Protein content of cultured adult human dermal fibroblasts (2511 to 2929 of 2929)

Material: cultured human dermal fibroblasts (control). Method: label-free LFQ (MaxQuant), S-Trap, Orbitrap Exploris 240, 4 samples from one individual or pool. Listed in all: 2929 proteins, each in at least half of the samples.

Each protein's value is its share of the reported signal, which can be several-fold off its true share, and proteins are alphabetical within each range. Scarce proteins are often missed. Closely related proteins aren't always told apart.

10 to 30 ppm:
• AAK1 – AP2-associated protein kinase 1
• ABCC4 – ATP-binding cassette sub-family C member 4
• ABCF3 – ATP-binding cassette sub-family F member 3
• ABHD11 – sn-1-specific diacylglycerol lipase ABHD11
• ACACA – Acetyl-CoA carboxylase 1
• ACE – Angiotensin-converting enzyme
• ACP1 – Low molecular weight phosphotyrosine protein phosphatase
• ACSS3 – Acyl-CoA synthetase short-chain family member 3, mitochondrial
• ACY1 – Aminoacylase-1
• ADAM17 – Disintegrin and metalloproteinase domain-containing protein 17
• ADCY9 – Adenylate cyclase type 9
• ADI1 – Acireductone dioxygenase
• ADPRS – ADP-ribosylhydrolase ARH3
• AGPAT3 – 1-acyl-sn-glycerol-3-phosphate acyltransferase gamma
• AK5 – Adenylate kinase isoenzyme 5
• AKT1 – RAC-alpha serine/threonine-protein kinase
• ALDH16A1 – Aldehyde dehydrogenase family 16 member A1
• AMPD2 – AMP deaminase 2
• ANKH – Mineralization regulator ANKH
• AP1S1 – AP-1 complex subunit sigma-1A
• APOBEC3C/APOBEC3F/APOBEC3D – DNA dC->dU-editing enzyme APOBEC-3C
• ARAP1 – Arf-GAP with Rho-GAP domain, ANK repeat and PH domain-containing protein 1
• ARFGAP1 – ADP-ribosylation factor GTPase-activating protein 1
• ARFGAP3 – ADP-ribosylation factor GTPase-activating protein 3
• ARFGEF1 – Brefeldin A-inhibited guanine nucleotide-exchange protein 1
• ARHGAP35 – Rho GTPase-activating protein 35
• ARHGEF1 – Rho guanine nucleotide exchange factor 1
• ARIH1 – E3 ubiquitin-protein ligase ARIH1
• ARMC1 – Armadillo repeat-containing protein 1
• ASAP1 – Arf-GAP with SH3 domain, ANK repeat and PH domain-containing protein 1
• ASMTL – Probable bifunctional dTTP/UTP pyrophosphatase/methyltransferase protein
• ASNS – Asparagine synthetase [glutamine-hydrolyzing]
• ASS1 – Argininosuccinate synthase
• ATG3 – Ubiquitin-like-conjugating enzyme ATG3
• ATG7 – Ubiquitin-like modifier-activating enzyme ATG7
• ATP11B – Phospholipid-transporting ATPase IF
• ATP13A3 – Polyamine-transporting ATPase 13A3
• ATP6V0A2 – V-type proton ATPase 116 kDa subunit a 2
• ATP6V1F – V-type proton ATPase subunit F
• ATP9A – Probable phospholipid-transporting ATPase IIA
• ATXN10 – Ataxin-10
• BABAM1 – BRISC and BRCA1-A complex member 1
• BAG3 – BAG family molecular chaperone regulator 3
• BDH2 – Dehydrogenase/reductase SDR family member 6
• BET1L – BET1-like protein
• BPHL – Serine hydrolase BPHL
• BROX – BRO1 domain-containing protein BROX
• C2CD2 – C2 domain-containing protein 2
• CAMK2G – Calcium/calmodulin-dependent protein kinase type II subunit gamma
• CCDC124 – Coiled-coil domain-containing protein 124
• CCDC22 – Coiled-coil domain-containing protein 22
• CCDC80 – Coiled-coil domain-containing protein 80
• CCDC93 – Coiled-coil domain-containing protein 93
• CD2AP – CD2-associated protein
• CDC42EP1 – Cdc42 effector protein 1
• CDC42EP3 – Cdc42 effector protein 3
• CDC5L – Cell division cycle 5-like protein
• CDC73 – Parafibromin
• CDK5 – Cyclin-dependent kinase 5
• CDKN2AIP – CDKN2A-interacting protein
• CDV3 – Protein CDV3 homolog
• CHMP4B – Charged multivesicular body protein 4b
• CHORDC1 – Cysteine and histidine-rich domain-containing protein 1
• CHPF – Chondroitin sulfate synthase 2
• CHPF2 – Chondroitin sulfate glucuronyltransferase
• CLPB – Mitochondrial disaggregase
• CNOT1 – CCR4-NOT transcription complex subunit 1
• CNOT9 – CCR4-NOT transcription complex subunit 9
• COASY – Bifunctional coenzyme A synthase
• COG5 – Conserved oligomeric Golgi complex subunit 5
• COX6C – Cytochrome c oxidase subunit 6C
• CSK – Tyrosine-protein kinase CSK
• CSTF2/CSTF2T – Cleavage stimulation factor subunit 2
• CTTNBP2NL – CTTNBP2 N-terminal-like protein
• CUL5 – Cullin-5
• DCAF8 – DDB1- and CUL4-associated factor 8
• DCAKD – Dephospho-CoA kinase domain-containing protein
• DCTN5 – Dynactin subunit 5
• DCXR – L-xylulose reductase
• DENND10/DENND10P1 – DENN domain-containing protein 10
• DHCR24 – Delta(24)-sterol reductase
• DHRSX – Polyprenol dehydrogenase
• DHX38 – Pre-mRNA-splicing factor ATP-dependent RNA helicase PRP16
• DNAJA3 – DnaJ homolog subfamily A member 3, mitochondrial
• DNAJB1 – DnaJ homolog subfamily B member 1
• DNAJC7 – DnaJ homolog subfamily C member 7
• DNPH1 – 5-hydroxymethyl-dUMP N-hydrolase
• DOCK10 – Dedicator of cytokinesis protein 10
• DOCK5 – Dedicator of cytokinesis protein 5
• DPP9 – Dipeptidyl peptidase 9
• DRG2 – Developmentally-regulated GTP-binding protein 2
• EFEMP1 – EGF-containing fibulin-like extracellular matrix protein 1
• EFL1 – Elongation factor-like GTPase 1
• EHBP1 – EH domain-binding protein 1
• EHHADH – Peroxisomal bifunctional enzyme
• EIF1/EIF1B – Eukaryotic translation initiation factor 1
• EIF2B2 – Translation initiation factor eIF2B subunit beta
• EIF2B3 – Translation initiation factor eIF2B subunit gamma
• EIF2B4 – Translation initiation factor eIF2B subunit delta
• ELP1 – Elongator complex protein 1
• ENO2 – Gamma-enolase
• EPG5 – Ectopic P granules protein 5 homolog
• ERCC2 – General transcription and DNA repair factor IIH helicase subunit XPD
• EXOC6B – Exocyst complex component 6B
• FBLN5 – Fibulin-5
• FDX1 – Adrenodoxin, mitochondrial
• FIS1 – Mitochondrial fission 1 protein
• FN3KRP – Ketosamine-3-kinase
• FNTA – Protein farnesyltransferase/geranylgeranyltransferase type-1 subunit alpha
• FRMD8 – FERM domain-containing protein 8
• FTO – Alpha-ketoglutarate-dependent dioxygenase FTO
• GALE – UDP-glucose 4-epimerase
• GALK1 – Galactokinase
• GCLM – Glutamate--cysteine ligase regulatory subunit
• GFPT2 – Glutamine--fructose-6-phosphate aminotransferase [isomerizing] 2
• GGT7 – Glutathione hydrolase 7
• GLUL – Glutamine synthetase
• GLYR1 – Cytokine-like nuclear factor N-PAC
• GNA14 – Guanine nucleotide-binding protein subunit alpha-14
• GNAI1 – Guanine nucleotide-binding protein G(i) subunit alpha-1
• GNL1 – Guanine nucleotide-binding protein-like 1
• GNL3 – Guanine nucleotide-binding protein-like 3
• GOLGA1 – Golgin subfamily A member 1
• GSK3B – Glycogen synthase kinase-3 beta
• GUSB – Beta-glucuronidase
• GXYLT1 – Glucoside xylosyltransferase 1
• H1-10 – Histone H1.10
• HAS2/HAS3 – Hyaluronan synthase 2
• HEATR5A – HEAT repeat-containing protein 5A
• HEBP2 – Heme-binding protein 2
• HMGN1 – Non-histone chromosomal protein HMG-14
• HTRA1 – Serine protease HTRA1
• HYCC1 – Hyccin
• IAH1 – Isoamyl acetate-hydrolyzing esterase 1 homolog
• ILKAP – Integrin-linked kinase-associated serine/threonine phosphatase 2C
• IMPA1 – Inositol monophosphatase 1
• INPP5A – Inositol polyphosphate-5-phosphatase A
• IPO4 – Importin-4
• IQGAP3 – Ras GTPase-activating-like protein IQGAP3
• ISG15 – Ubiquitin-like protein ISG15
• ISOC2 – Isochorismatase domain-containing protein 2
• ITCH – E3 ubiquitin-protein ligase Itchy homolog
• ITGB3 – Integrin beta-3
• ITPA – Inosine triphosphate pyrophosphatase
• JUP – Junction plakoglobin
• KCMF1 – E3 ubiquitin-protein ligase KCMF1
• KIFBP – KIF-binding protein
• KIRREL1 – Kin of IRRE-like protein 1
• KPNA1 – Importin subunit alpha-5
• KRT83/KRT86/KRT81/… – Keratin, type II cuticular Hb3
• LACTB2 – Endoribonuclease LACTB2
• LAMB1 – Laminin subunit beta-1
• LANCL2 – LanC-like protein 2
• LARP7 – La-related protein 7
• LGALS8 – Galectin-8
• LLGL1 – Lethal(2) giant larvae protein homolog 1
• LMOD1 – Leiomodin-1
• LOXL2 – Lysyl oxidase homolog 2
• LRRC32 – Transforming growth factor beta activator LRRC32
• LSM14A – Protein LSM14 homolog A
• LUC7L2 – Putative RNA-binding protein Luc7-like 2
• MANBA – Beta-mannosidase
• MAP2K3 – Dual specificity mitogen-activated protein kinase kinase 3
• MAP7D1 – MAP7 domain-containing protein 1
• MCCC1 – Methylcrotonoyl-CoA carboxylase subunit alpha, mitochondrial
• MEMO1 – Protein MEMO1
• MFN1 – Mitofusin-1
• MICAL1 – [F-actin]-monooxygenase MICAL1
• MMS19 – MMS19 nucleotide excision repair protein homolog
• MON2 – Protein MON2 homolog
• MRPL18 – Large ribosomal subunit protein uL18m
• MRPL21 – Large ribosomal subunit protein bL21m
• MRPL22 – Large ribosomal subunit protein uL22m
• MRPL38 – Large ribosomal subunit protein mL38
• MRPL41 – Large ribosomal subunit protein mL41
• MRPL44 – Large ribosomal subunit protein mL44
• MRPL47 – Large ribosomal subunit protein uL29m
• MRPL48 – Large ribosomal subunit protein mL48
• MRPS23 – Small ribosomal subunit protein mS23
• MRPS28 – Small ribosomal subunit protein bS1m
• MRPS34 – Small ribosomal subunit protein mS34
• MRPS35 – Small ribosomal subunit protein mS35
• MRPS7 – Small ribosomal subunit protein uS7m
• MTOR – Serine/threonine-protein kinase mTOR
• MTREX – Exosome RNA helicase MTR4
• MYO9B – Unconventional myosin-IXb
• NAA50 – N-alpha-acetyltransferase 50
• NAT10 – RNA cytidine acetyltransferase
• NCAPD2 – Condensin complex subunit 1
• NCAPG – Condensin complex subunit 3
• NCBP1 – Nuclear cap-binding protein subunit 1
• NDRG3 – Protein NDRG3
• NDUFS6 – NADH dehydrogenase [ubiquinone] iron-sulfur protein 6, mitochondrial
• NEDD4 – E3 ubiquitin-protein ligase NEDD4
• NEDD8 – Ubiquitin-like protein NEDD8
• NF2 – Merlin
• NFKB1 – Nuclear factor NF-kappa-B p105 subunit
• NHERF1 – Na(+)/H(+) exchange regulatory cofactor NHE-RF1
• NIT2 – Omega-amidase NIT2
• NR3C1 – Glucocorticoid receptor
• NT5C2 – Cytosolic purine 5'-nucleotidase
• NTMT1 – N-terminal Xaa-Pro-Lys N-methyltransferase 1
• NUDCD3 – NudC domain-containing protein 3
• NUFIP2 – FMR1-interacting protein NUFIP2
• NUP107 – Nuclear pore complex protein Nup107
• NUP160 – Nuclear pore complex protein Nup160
• NUP188 – Nucleoporin NUP188
• NUP214 – Nuclear pore complex protein Nup214
• NUP50 – Nuclear pore complex protein Nup50
• NUP58 – Nucleoporin p58/p45
• NUP85 – Nuclear pore complex protein Nup85
• NUP88 – Nuclear pore complex protein Nup88
• NXN – Nucleoredoxin
• OCIAD2 – OCIA domain-containing protein 2
• OGA – Protein O-GlcNAcase
• OSTC – Oligosaccharyltransferase complex subunit OSTC
• PAIP1 – Polyadenylate-binding protein-interacting protein 1
• PALS2 – Protein PALS2
• PCID2 – PCI domain-containing protein 2
• PCYOX1L – Prenylcysteine oxidase 1-like
• PDE12 – 2',5'-phosphodiesterase 12
• PDHX – Pyruvate dehydrogenase protein X component, mitochondrial
• PDLIM2 – PDZ and LIM domain protein 2
• PDPR – Pyruvate dehydrogenase phosphatase regulatory subunit, mitochondrial
• PEF1 – Peflin
• PELO – Protein pelota homolog
• PEX3 – Peroxisomal biogenesis factor 3
• PFAS – Phosphoribosylformylglycinamidine synthase
• PFDN2 – Prefoldin subunit 2
• PGLS – 6-phosphogluconolactonase
• PLGRKT – Plasminogen receptor (KT)
• PLPBP – Pyridoxal phosphate homeostasis protein
• PLXND1 – Plexin-D1
• POLR1C – DNA-directed RNA polymerases I and III subunit RPAC1
• PPID – Peptidyl-prolyl cis-trans isomerase D
• PPM1F – Protein phosphatase 1F
• PPOX – Protoporphyrinogen oxidase
• PPP1R10 – Serine/threonine-protein phosphatase 1 regulatory subunit 10
• PPP2R5C – Serine/threonine-protein phosphatase 2A 56 kDa regulatory subunit gamma isoform
• PPP4R1 – Serine/threonine-protein phosphatase 4 regulatory subunit 1
• PPP4R3A/PPP4R3B – Serine/threonine-protein phosphatase 4 regulatory subunit 3A
• PRKAB1 – 5'-AMP-activated protein kinase subunit beta-1
• PRKD1 – Serine/threonine-protein kinase D1
• PRPF3 – U4/U6 small nuclear ribonucleoprotein Prp3
• PRPSAP2 – Phosphoribosyl pyrophosphate synthase-associated protein 2
• PSMB9 – Proteasome subunit beta type-9
• PSMD10 – 26S proteasome non-ATPase regulatory subunit 10
• PTPA – Serine/threonine-protein phosphatase 2A activator
• PTPN23 – Tyrosine-protein phosphatase non-receptor type 23
• PTPN9 – Tyrosine-protein phosphatase non-receptor type 9
• PWP1 – Periodic tryptophan protein 1 homolog
• PXK – PX domain-containing protein kinase-like protein
• QRICH1 – Transcriptional regulator QRICH1
• QSOX2 – Sulfhydryl oxidase 2
• RAB4B – Ras-related protein Rab-4B
• RABEP1 – Rab GTPase-binding effector protein 1
• RABGEF1 – Rab5 GDP/GTP exchange factor
• RAD21 – Double-strand-break repair protein rad21 homolog
• RAPH1 – Ras-associated and pleckstrin homology domains-containing protein 1
• RASA1 – Ras GTPase-activating protein 1
• RAVER1 – Ribonucleoprotein PTB-binding 1
• RBX1 – E3 ubiquitin-protein ligase RBX1
• RHOT1 – Mitochondrial Rho GTPase 1
• RIC8A – Chaperone Ric-8A
• RIDA – 2-iminobutanoate/2-iminopropanoate deaminase
• RILPL1 – RILP-like protein 1
• RMC1 – Regulator of MON1-CCZ1 complex
• RNMT – mRNA cap guanine-N(7) methyltransferase
• RPRD1B – Regulation of nuclear pre-mRNA domain-containing protein 1B
• S100A8 – Protein S100-A8
• S100A9 – Protein S100-A9
• SASH1 – SAM and SH3 domain-containing protein 1
• SCYL2 – SCY1-like protein 2
• SDHD – Succinate dehydrogenase [ubiquinone] cytochrome b small subunit, mitochondrial
• SEC24A – Protein transport protein Sec24A
• SEPTIN8 – Septin-8
• SERPINB8 – Serpin B8
• SETD7 – Histone-lysine N-methyltransferase SETD7
• SH3BGRL – Adapter SH3BGRL
• SH3D19 – SH3 domain-containing protein 19
• SH3PXD2B – SH3 and PX domain-containing protein 2B
• SIPA1L1 – Signal-induced proliferation-associated 1-like protein 1
• SKIC2 – Superkiller complex protein 2
• SKIC3 – Superkiller complex protein 3
• SLC12A9 – Solute carrier family 12 member 9
• SLC16A7 – Monocarboxylate transporter 2
• SLC1A1 – Excitatory amino acid transporter 3
• SLC39A10 – Zinc transporter ZIP10
• SLC4A7 – Sodium bicarbonate cotransporter 3
• SLC67A1 – Solute carrier family 67 member A1
• SMC1A – Structural maintenance of chromosomes protein 1A
• SMPDL3A – Cyclic GMP-AMP phosphodiesterase SMPDL3A
• SMS – Spermine synthase
• SNX4 – Sorting nexin-4
• SNX8 – Sorting nexin-8
• SPART – Spartin
• SQLE – Squalene monooxygenase
• SRGAP1 – SLIT-ROBO Rho GTPase-activating protein 1
• SRI – Sorcin
• SRP19 – Signal recognition particle 19 kDa protein
• SRR – Serine racemase
• SRSF4 – Serine/arginine-rich splicing factor 4
• STAT2 – Signal transducer and activator of transcription 2
• STK10 – Serine/threonine-protein kinase 10
• STK3 – Serine/threonine-protein kinase 3
• STK38 – Serine/threonine-protein kinase 38
• STK39 – STE20/SPS1-related proline-alanine-rich protein kinase
• STRIP1/STRIP2 – Striatin-interacting protein 1
• STRN4 – Striatin-4
• STX16 – Syntaxin-16
• STX6 – Syntaxin-6
• SUPV3L1 – ATP-dependent RNA helicase SUPV3L1, mitochondrial
• SURF1 – Surfeit locus protein 1
• SVEP1 – Sushi, von Willebrand factor type A, EGF and pentraxin domain-containing protein 1
• SYAP1 – Synapse-associated protein 1
• SYMPK – Symplekin
• TAOK1/TAOK2 – Serine/threonine-protein kinase TAO1
• TBC1D13 – TBC1 domain family member 13
• TBC1D9B – TBC1 domain family member 9B
• TBK1 – Serine/threonine-protein kinase TBK1
• TBRG4 – FAST kinase domain-containing protein 4
• TCOF1 – Treacle protein
• TCP11L1 – T-complex protein 11-like protein 1
• TGFB1I1 – Transforming growth factor beta-1-induced transcript 1 protein
• THEM6 – Protein THEM6
• THOP1 – Thimet oligopeptidase
• TIGAR – Fructose-2,6-bisphosphatase TIGAR
• TMCO3 – Transmembrane and coiled-coil domain-containing protein 3
• TMEM126A – Transmembrane protein 126A
• TMEM35B – Transmembrane protein 35B
• TMF1 – TATA element modulatory factor
• TNFAIP2 – Tumor necrosis factor alpha-induced protein 2
• TNFRSF10B – Tumor necrosis factor receptor superfamily member 10B
• TNPO2 – Transportin-2
• TPRG1L – Tumor protein p63-regulated gene 1-like protein
• TPST1 – Protein-tyrosine sulfotransferase 1
• TRAPPC3 – Trafficking protein particle complex subunit 3
• TRIM22 – E3 ubiquitin-protein ligase TRIM22
• TRIP10 – Cdc42-interacting protein 4
• TRMT10C – tRNA methyltransferase 10 homolog C
• TSPAN6 – Tetraspanin-6
• TSR1 – Pre-rRNA-processing protein TSR1 homolog
• TTLL12 – Tubulin--tyrosine ligase-like protein 12
• TUBGCP2 – Gamma-tubulin complex component 2
• TXNIP – Thioredoxin-interacting protein
• UBA5 – Ubiquitin-like modifier-activating enzyme 5
• UBE2M – NEDD8-conjugating enzyme Ubc12
• UBE4B – Ubiquitin conjugation factor E4 B
• UBFD1 – Ubiquitin domain-containing protein UBFD1
• UBXN1 – UBX domain-containing protein 1
• UBXN6 – UBX domain-containing protein 6
• UCHL3 – Ubiquitin carboxyl-terminal hydrolase isozyme L3
• UQCC1 – Ubiquinol-cytochrome c reductase complex assembly factor 1
• VAC14 – Protein VAC14 homolog
• VPS11 – Vacuolar protein sorting-associated protein 11 homolog
• VPS26C – Vacuolar protein sorting-associated protein 26C
• VPS39 – Vam6/Vps39-like protein
• VPS41 – Vacuolar protein sorting-associated protein 41 homolog
• VPS53 – Vacuolar protein sorting-associated protein 53 homolog
• VRK2 – Serine/threonine-protein kinase VRK2
• VTA1 – Vacuolar protein sorting-associated protein VTA1 homolog
• VWA8 – von Willebrand factor A domain-containing protein 8
• WASHC3 – WASH complex subunit 3
• WASL – Actin nucleation-promoting factor WASL
• WDR44 – WD repeat-containing protein 44
• WNK1 – Serine/threonine-protein kinase WNK1
• XPO7 – Exportin-7
• XPOT – Exportin-T
• XXYLT1 – Xyloside xylosyltransferase 1
• ZNF207 – BUB3-interacting and GLEBS motif-containing protein ZNF207
• ZPR1 – Zinc finger protein ZPR1

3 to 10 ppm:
• AGPAT2 – 1-acyl-sn-glycerol-3-phosphate acyltransferase beta
• ARHGAP29 – Rho GTPase-activating protein 29
• ATG9A – Autophagy-related protein 9A
• CAMK1 – Calcium/calmodulin-dependent protein kinase type 1
• CLASP1 – CLIP-associating protein 1
• DCBLD2 – Discoidin, CUB and LCCL domain-containing protein 2
• DCUN1D1 – DCN1-like protein 1
• DFFA – DNA fragmentation factor subunit alpha
• DHX36 – ATP-dependent DNA/RNA helicase DHX36
• EDC3 – Enhancer of mRNA-decapping protein 3
• EPHB3/EPHB1/EPHB4/… – Ephrin type-B receptor 3
• EXD2 – Exonuclease 3'-5' domain-containing protein 2
• FAM8A1 – Protein FAM8A1
• FLG2 – Filaggrin-2
• FRYL – Protein furry homolog-like
• GAPVD1 – GTPase-activating protein and VPS9 domain-containing protein 1
• GIGYF2 – GRB10-interacting GYF protein 2
• GTF2F1 – General transcription factor IIF subunit 1
• IDI1 – Isopentenyl-diphosphate Delta-isomerase 1
• LSM3 – U6 snRNA-associated Sm-like protein LSm3
• METTL9 – Protein-L-histidine N-pros-methyltransferase
• MYO1E – Unconventional myosin-Ie
• NELFB – Negative elongation factor B
• NQO2 – Ribosyldihydronicotinamide dehydrogenase [quinone]
• NUDCD1 – NudC domain-containing protein 1
• PIK3R4 – Phosphoinositide 3-kinase regulatory subunit 4
• PKN2 – Serine/threonine-protein kinase N2
• PNPLA8 – Calcium-independent phospholipase A2-gamma
• PREPL – Prolyl endopeptidase-like
• PSMB10 – Proteasome subunit beta type-10
• PUS1 – Pseudouridylate synthase 1 homolog
• RABGGTA – Geranylgeranyl transferase type-2 subunit alpha
• RELCH – RAB11-binding protein RELCH
• RPS6KA3 – Ribosomal protein S6 kinase alpha-3
• RRM2B – Ribonucleoside-diphosphate reductase subunit M2 B
• SAMD9 – Sterile alpha motif domain-containing protein 9
• SLC30A9 – Proton-coupled zinc antiporter SLC30A9, mitochondrial
• SMCHD1 – Structural maintenance of chromosomes flexible hinge domain-containing protein 1
• SYNC – Syncoilin
• TBC1D15 – TBC1 domain family member 15
• TNPO3 – Transportin-3
• TOM1L2 – TOM1-like protein 2
• TOMM34 – Mitochondrial import receptor subunit TOM34
• TP53RK – EKC/KEOPS complex subunit TP53RK
• VPS37A – Vacuolar protein sorting-associated protein 37A
• VPS51 – Vacuolar protein sorting-associated protein 51 homolog
• XPO5 – Exportin-5

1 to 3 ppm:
• SERPINB3 – Serpin B3